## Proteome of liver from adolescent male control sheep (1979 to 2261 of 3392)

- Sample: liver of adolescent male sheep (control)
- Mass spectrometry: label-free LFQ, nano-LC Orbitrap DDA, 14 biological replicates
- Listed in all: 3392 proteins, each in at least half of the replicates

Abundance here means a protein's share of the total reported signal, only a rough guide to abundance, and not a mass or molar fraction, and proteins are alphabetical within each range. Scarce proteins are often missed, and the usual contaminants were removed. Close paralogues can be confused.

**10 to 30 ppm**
symbol,protein_name,organism
0610007P14Rik,Uncharacterized protein,Sus scrofa
A0A0K1Z5U1,Polyprotein 1ab,Porcine reproductive and respiratory syndrome virus
A0A2C9C261,Genome polyprotein,Bovine viral diarrhea virus
AAMDC,Mth938 domain-containing protein,Bos taurus
ABCA10,ATP binding cassette subfamily A member 10,Ovis aries
ACSL5,Acyl-CoA synthetase long-chain family member 5,Bos taurus
ACSS3,"Acyl-CoA synthetase short-chain family member 3, mitochondrial",Bos taurus
ADD1,Adducin 1,Ovis aries
ADK,Uncharacterized protein,Bos taurus
AFP,Alpha fetoprotein,Ovis aries
AGFG1,Arf-GAP domain and FG repeat-containing protein 1,Bos taurus
ALAS1,5-aminolevulinate synthase,Ovis aries
ANK1,Ankyrin 1,Ovis aries
ANKFY1,Ankyrin repeat and FYVE domain containing 1,Ovis aries
AOC1,Amine oxidase,Equus caballus
AP1M1,AP-1 complex subunit mu-1,Bos taurus
AP2A2,AP-2 complex subunit alpha,Ovis aries
APOC4,Apolipoprotein C-IV,Bos taurus
APOL,MICOS complex subunit MIC27,Bos taurus
APRT,Adenine phosphoribosyltransferase,Sus scrofa
ARFGEF1,Brefeldin A-inhibited guanine nucleotide-exchange protein 1,Bos taurus
ARMC1,Armadillo repeat-containing protein 1,Bos taurus
ARRB1,Beta-arrestin-1,Bos taurus
ARSA,Arylsulfatase A,Bos taurus
ASPH,Aspartyl/asparaginyl beta-hydroxylase,Bos taurus
ATP5S,"ATP synthase, H+ transporting, mitochondrial Fo complex subunit s (factor B)",Ovis aries
ATXN10,Ataxin 10,Ovis aries
ATXN2,Ataxin 2,Bos taurus
AUH,AU RNA binding methylglutaconyl-CoA hydratase,Equus caballus
AZGP1,Zinc-alpha-2-glycoprotein,Bos taurus
B7TYH6,NADH dehydrogenase 1 alpha subcomplex,Ovis aries
BANF1,Barrier-to-autointegration factor,Bos taurus
BCL2L12,BCL2 like 12,Equus caballus
BDH2,Dehydrogenase/reductase SDR family member 6,Bos taurus
BOLA2B,BolA-like protein 2,Capra hircus
BTD,Biotinidase,Ovis aries
BTF3,Transcription factor BTF3,Bos taurus
C1S,Complement C1s,Ovis aries
C2orf72,Chromosome 2 open reading frame 72,Bos taurus
C4,Complement component C4,Ovis aries
C6,Complement C6,Ovis aries
C8A,Complement C8 alpha chain,Ovis aries
C9,Complement C9,Ovis aries
C9orf64,Chromosome 9 open reading frame 64,Ovis aries
CAMK2B,Calcium/calmodulin-dependent protein kinase type II subunit beta,Bos taurus
CATHL1,Cathelicidin-1,Ovis aries
CBR1,Carbonyl reductase [NADPH] 1,Bos taurus
CCT6A,Uncharacterized protein,Sus scrofa
CD74,CD74 molecule,Ovis aries
CEP192,Uncharacterized protein,Ovis aries
CEPT1,Choline/ethanolamine phosphotransferase 1,Bos taurus
CFL2,Cofilin-2,Bos taurus
CHDH,Choline dehydrogenase,Ovis aries
CISD3,CDGSH iron sulfur domain 3,Ovis aries
CLEC3B,Tetranectin,Bos taurus
CLINT1,Clathrin interactor 1,Bos taurus
CLPB,"ClpB homolog, mitochondrial AAA ATPase chaperonin",Ovis aries
CLPP,ATP-dependent Clp protease proteolytic subunit,Ovis aries
CLTA,Clathrin light chain A,Bos taurus
COPS7A,COP9 signalosome subunit 7A,Ovis aries
COPS8,COP9 signalosome subunit 8,Bos taurus
COQ3,"Ubiquinone biosynthesis O-methyltransferase, mitochondrial",Ovis aries
COTL1,Coactosin-like protein,Bos taurus
COX7A2,"Cytochrome c oxidase subunit 7A2, mitochondrial",Bos taurus
CPPED1,Serine/threonine-protein phosphatase CPPED1,Bos taurus
CROT,Peroxisomal carnitine O-octanoyltransferase,Bos taurus
CRYAB,Alpha-crystallin B chain,Ovis aries
CSNK2B,Casein kinase II subunit beta,Bos taurus
CTTN,Cortactin,Bos taurus
CYP20A1,Uncharacterized protein,Sus scrofa
CYP3A4,Uncharacterized protein,Bos taurus
cyp3A97,Cytochrome p450 3A97,Equus caballus
CYP4V2,Cytochrome P450 family 4 subfamily V member 2,Ovis aries
CYRIB,CYFIP-related Rac1 interactor B,Bos taurus
DCSTAMP,Dendrocyte expressed seven transmembrane protein,Bos taurus
DDX23,DEAD-box helicase 23,Equus caballus
DDX31,RNA helicase,Sus scrofa
DECR2,"2,4-dienoyl CoA reductase 2, peroxisomal",Sus scrofa
DHRS3,Dehydrogenase/reductase 3,Equus caballus
DIDO1,Death inducer-obliterator 1,Ovis aries
DIS3L2,DIS3-like exonuclease 2,Bos taurus
DNAJC6,DnaJ-like protein subfamily C member 6,Sus scrofa
DPM1,Dolichol-phosphate mannosyltransferase subunit 1,Bos taurus
DPYSL3,DPYSL3 protein,Bos taurus
DSN1,"DSN1 homolog, MIS12 kinetochore complex component",Bos taurus
DSP,Desmoplakin,Equus caballus
EIF2B3,Eukaryotic translation initiation factor 2B subunit gamma,Ovis aries
EIF3D,Eukaryotic translation initiation factor 3 subunit D,Bos taurus
EIF3E,Eukaryotic translation initiation factor 3 subunit E,Bos taurus
EIF3G,Eukaryotic translation initiation factor 3 subunit G,Equus caballus
EIF3J,Eukaryotic translation initiation factor 3 subunit J,Bos taurus
EIF4E,Eukaryotic translation initiation factor 4E,Bos taurus
ELAVL1,ELAV-like protein,Bos taurus
EMC1,ER membrane protein complex subunit 1,Ovis aries
EML4,Echinoderm microtubule associated protein like 4,Ovis aries
EPB41L4B,Erythrocyte membrane protein band 4.1 like 4B,Bos taurus
ERLIN1,ER lipid raft-associated 1,Sus scrofa
ETF1,Eukaryotic peptide chain release factor subunit 1,Bos taurus
ETNPPL,Ethanolamine-phosphate phospho-lyase,Ovis aries
EVL,Uncharacterized protein,Sus scrofa
FAM208B,Family with sequence similarity 208 member B,Ovis aries
FLII,"FLII, actin remodeling protein",Equus caballus
FLJ10803,Cytochrome c oxidase assembly factor 1 homolog,Bos taurus
FUBP1,Far upstream element binding protein 1,Equus caballus
FUSIP1,FUS interacting protein (Serine/arginine-rich) 1,Bos taurus
G3MYV4,Histone H2B,Bos taurus
GCDH,"Glutaryl-CoA dehydrogenase, mitochondrial",Bos taurus
GCLC,Glutamate-cysteine ligase catalytic subunit,Bos taurus
GFM1,"Elongation factor G, mitochondrial",Ovis aries
GGCT,Uncharacterized protein,Ovis aries
GGCX,Vitamin K-dependent gamma-carboxylase,Ovis aries
GLA,Galactosidase alpha,Ovis aries
GLDC,Glycine cleavage system P protein,Ovis aries
GLG1,Golgi glycoprotein 1,Sus scrofa
GLYR1,Cytokine-like nuclear factor N-PAC,Bos taurus
GNAQ,Guanine nucleotide-binding protein G(q) subunit alpha,Sus scrofa
GOSR2,Uncharacterized protein,Bos taurus
GRB2,Growth factor receptor-bound protein 2-like protein,Equus caballus
GUK1,Guanylate kinase,Bos taurus
HACL1,Uncharacterized protein,Sus scrofa
HDAC6,Histone deacetylase,Ovis aries
HMOX1,Heme oxygenase 1,Capra hircus
HPGD,Hydroxyprostaglandin dehydrogenase 15-(NAD),Ovis aries
HPX,Hemopexin,Sus scrofa
HR,Uncharacterized protein,Sus scrofa
HSD17B14,L-fucose dehydrogenase,Bos taurus
HSD17B7,Hydroxysteroid 17-beta dehydrogenase 7,Bos taurus
HSPB8,Heat shock protein beta-8,Bos taurus
HSPG2,Heparan sulfate proteoglycan 2,Ovis aries
IDH3A,"Isocitrate dehydrogenase [NAD] subunit alpha, mitochondrial",Bos taurus
IGF2R,Cation-independent mannose-6-phosphate receptor,Bos taurus
JCHAIN,Joining chain of multimeric IgA and IgM,Bos taurus
LAMTOR5,Ragulator complex protein LAMTOR5,Bos taurus
LOC100062566,Actin like 11,Equus caballus
LOC100125578,LOC100125578 protein,Bos taurus
LOC101110657,Uncharacterized protein,Ovis aries
LOC101112891,Uncharacterized protein,Ovis aries
LOC101118441,Uncharacterized protein,Ovis aries
LOC101118447,UDP-glucuronosyltransferase,Ovis aries
LOC101119629,Protein HP-25 homolog 2,Bos taurus
LOC101122262,Uncharacterized protein,Ovis aries
LOC101123159,Uncharacterized protein,Ovis aries
LOC618076,Uncharacterized protein,Bos taurus
LONP2,"Lon protease homolog 2, peroxisomal",Ovis aries
LRP1,LDL receptor related protein 1,Bos taurus
LRRC40,Leucine rich repeat containing 40,Bos taurus
LSM2,U6 snRNA-associated Sm-like protein LSm2,Bos taurus
LSM8,U6 snRNA-associated Sm-like protein LSm8,Bos taurus
LYN,Tyrosine-protein kinase,Bos taurus
MAN2A1,Alpha-mannosidase,Ovis aries
MAPRE1,Microtubule-associated protein RP/EB family member 1,Bos taurus
MBOAT7,Membrane bound O-acyltransferase domain containing 7,Sus scrofa
MFAP4,Microfibril-associated glycoprotein 4,Bos taurus
MMAB,Methylmalonic aciduria (cobalamin deficiency) cblB type,Ovis aries
MPC1,Mitochondrial pyruvate carrier 1,Bos taurus
MPDU1,Mannose-P-dolichol utilization defect 1,Bos taurus
MPI,Mannose-6-phosphate isomerase,Ovis aries
MRPS18A,Large ribosomal subunit protein mL66,Bos taurus
MYBBP1A,MYB binding protein 1a,Ovis aries
NAGLU,N-acetyl-alpha-glucosaminidase,Bos taurus
NAMPT,Nicotinamide phosphoribosyltransferase,Sus scrofa
NAP1L1,Nucleosome assembly protein 1-like 1,Bos taurus
NARS,Asparaginyl-tRNA synthetase,Sus scrofa
NAXD,ATP-dependent (S)-NAD(P)H-hydrate dehydratase,Bos taurus
NDUFAB1,Acyl carrier protein,Equus caballus
NIF3L1,NIF3-like protein 1,Ovis aries
NLRX1,NLR family member X1,Ovis aries
NMRK1,Nicotinamide riboside kinase 1,Ovis aries
NPLOC4,"NPL4 homolog, ubiquitin recognition factor",Equus caballus
NUDT21,Cleavage and polyadenylation specificity factor subunit 5,Bos taurus
NUDT5,Nudix hydrolase 5,Ovis aries
NUP98,Nucleoporin 98,Ovis aries
OAT,"Ornithine aminotransferase, mitochondrial",Bos taurus
OXSM,"3-oxoacyl-[acyl-carrier-protein] synthase, mitochondrial",Bos taurus
PC,Pyruvate carboxylase,Capra hircus
PCYT2,Ethanolamine-phosphate cytidylyltransferase,Bos taurus
PDCD5,Programmed cell death protein 5,Bos taurus
PDCD6IP,Programmed cell death 6 interacting protein,Bos taurus
PDIA5,Protein disulfide-isomerase A5,Bos taurus
PDK2,Pyruvate dehydrogenase kinase 2,Ovis aries
PDLIM2,PDZ and LIM domain protein 2,Bos taurus
PDLIM3,PDZ and LIM domain 3,Ovis aries
PDXDC1,Pyridoxal dependent decarboxylase domain containing 1,Ovis aries
PF4,Platelet factor 4,Ovis aries
PFDN2,Prefoldin subunit 2,Bos taurus
PFDN5,Prefoldin subunit 5,Bos taurus
PFKL,"ATP-dependent 6-phosphofructokinase, liver type",Bos taurus
PFKM,"ATP-dependent 6-phosphofructokinase, muscle type",Bos taurus
PGLYRP1,Peptidoglycan-recognition protein,Ovis aries
PHLDB2,Pleckstrin homology like domain family B member 2,Sus scrofa
PLAA,PLAA protein,Bos taurus
PLCD1,Phosphoinositide phospholipase C,Ovis aries
PLCD1,"1-phosphatidylinositol 4,5-bisphosphate phosphodiesterase delta-1",Bos taurus
PLS1,Plastin 1,Equus caballus
PNPT1,Polyribonucleotide nucleotidyltransferase 1,Bos taurus
pol,Pol polyprotein,Ovine maedi visna related virus
POLD1,DNA polymerase,Equus caballus
PPP2R5A,Serine/threonine-protein phosphatase 2A 56 kDa regulatory subunit,Bos taurus
PRDX6,Peroxiredoxin-6,Sus scrofa
PREB,Prolactin regulatory element binding,Bos taurus
PRKAG1,5'-AMP-activated protein kinase subunit gamma-1,Bos taurus
PRKAR2A,cAMP-dependent protein kinase regulatory subunit type II alpha,Sus scrofa
PRMT5,Protein arginine N-methyltransferase 5,Bos taurus
PRPF4B,Pre-mRNA processing factor 4B,Sus scrofa
PSMB10,Proteasome subunit beta type,Sus scrofa
PSMD10,"Proteasome 26S subunit, non-ATPase 10",Sus scrofa
PSPH,Uncharacterized protein,Ovis aries
PTGES3L-AARSD1,PTGES3L-AARSD1 readthrough,Ovis aries
PTGIS,Prostaglandin I2 synthase,Ovis aries
PXN,Paxillin,Ovis aries
Q29437,"Primary amine oxidase, liver isozyme",Bos taurus
Q30769,MHC class I allele ShB,Ovis aries
QKI,KH domain-containing RNA-binding protein QKI,Bos taurus
RAB1B,Ras-related protein Rab-1B,Bos taurus
RDH11,Uncharacterized protein,Ovis aries
RELA,NF-kappaB transcription factor p65 subunit,Bos taurus
RER1,Protein RER1,Bos taurus
RMDN3,Regulator of microtubule dynamics 3,Ovis aries
RNASET2,Uncharacterized protein,Ovis aries
RPS29,Small ribosomal subunit protein uS14,Bos taurus
RPS6KA3,Ribosomal protein S6 kinase,Bos taurus
RPTOR,Regulatory associated protein of MTOR complex 1,Ovis aries
SAPS3,Protein phosphatase 6 regulatory subunit 3,Bos taurus
SCFD2,Sec1 family domain containing 2,Bos taurus
SDF2L1,Stromal cell-derived factor 2-like protein 1,Bos taurus
SELENOF,Selenoprotein F,Bos taurus
SEPTIN8,Septin-8,Bos taurus
SERPINF1,Serpin family F member 1,Ovis aries
SHPK,Uncharacterized protein,Ovis aries
SIGMAR1,Sigma non-opioid intracellular receptor 1,Bos taurus
SIL1,SIL1 nucleotide exchange factor,Ovis aries
SIRT2,SIRT2 protein,Bos taurus
SLC37A4,Uncharacterized protein,Bos taurus
SLC9A3R2,Na(+)/H(+) exchange regulatory cofactor NHE-RF,Bos taurus
SNRPC,U1 small nuclear ribonucleoprotein C,Bos taurus
SRI,Sorcin,Equus caballus
STIM1,Uncharacterized protein,Sus scrofa
STT3B,STT3B protein,Bos taurus
SYPL1,Uncharacterized protein,Bos taurus
TAOK3,TAO kinase 3,Ovis aries
TFAM,"Transcription factor A, mitochondrial",Capra hircus
THEM4,Thioesterase superfamily member 4,Ovis aries
THNSL1,Threonine synthase like 1,Ovis aries
TLN1,Talin 1,Ovis aries
TMBIM6,Bax inhibitor 1,Bos taurus
TMED4,Transmembrane p24 trafficking protein 4,Sus scrofa
TMPO,Uncharacterized protein,Bos taurus
TNKS1BP1,Tankyrase 1 binding protein 1,Ovis aries
TNS1,Tensin 1,Ovis aries
TNS3,Tensin 3,Ovis aries
TOP2A,DNA topoisomerase 2,Ovis aries
TOR1AIP1,Torsin 1A interacting protein 1,Ovis aries
TPP2,Tripeptidyl-peptidase 2,Bos taurus
TRAP1,Uncharacterized protein,Sus scrofa
TSTD1,Uncharacterized protein,Ovis aries
TWF2,Uncharacterized protein,Equus caballus
U2AF1,Splicing factor U2AF 35 kDa subunit,Bos taurus
U2AF2,U2 snRNP auxiliary factor large subunit,Ovis aries
UBA5,Ubiquitin-like modifier-activating enzyme 5,Bos taurus
UBE2I,Ubiquitin conjugating enzyme E2 I,Sus scrofa
UBE2M,NEDD8-conjugating enzyme Ubc12,Bos taurus
UBE2V2,Ubiquitin-conjugating enzyme E2 variant 2,Bos taurus
UBXN4,UBX domain protein 4,Ovis aries
UFC1,Ubiquitin-fold modifier-conjugating enzyme 1,Bos taurus
UFSP2,UFM1 specific peptidase 2,Ovis aries
UPF2,"UPF2, regulator of nonsense mediated mRNA decay",Equus caballus
UTRN,Utrophin,Equus caballus
VARS2,"Valine--tRNA ligase, mitochondrial",Sus scrofa
VPS18,VPS18 protein,Bos taurus
VPS29,Vacuolar protein sorting-associated protein 29,Ovis aries
VWA5A,von Willebrand factor A domain containing 5A,Bos taurus
W5NR80,Uncharacterized protein,Ovis aries
W5NT24,Uncharacterized protein,Ovis aries
W5NTF9,Uncharacterized protein,Ovis aries
W5NUP4,Amine oxidase,Ovis aries
W5NVM3,Uncharacterized protein,Ovis aries
W5PKM2,Uncharacterized protein,Ovis aries
W5PWM2,Uncharacterized protein,Ovis aries
W5Q9G6,Uncharacterized protein,Ovis aries
W5QD77,Uncharacterized protein,Ovis aries
WHRN,Whirlin,Bos taurus
ZNF662,Zinc finger protein 662,Equus caballus
ZW10,Zw10 kinetochore protein,Ovis aries